# EPN2 (Epsin 2), Equus caballus

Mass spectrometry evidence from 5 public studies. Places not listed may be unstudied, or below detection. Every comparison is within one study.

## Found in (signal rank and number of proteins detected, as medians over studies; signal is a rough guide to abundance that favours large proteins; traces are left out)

• left atrium  no. 930 of 3100 (3 studies, 830 to 1300)
• left ventricle  no. 1000 of 3600 (2 studies, 890 to 1200)
• right atrium  no. 1100 of 3900 (2 studies, 920 to 1300)
• right ventricle  no. 1200 of 4600 (1 study)
• myofibroblasts  no. 1700 of 3200 (1 study)
• superficial digital flexor tendon  no. 2200 of 4600 (1 study)
• common digital extensor tendon  no. 2100 of 3800 (1 study)
• deep digital flexor tendon  no. 2500 of 3900 (1 study)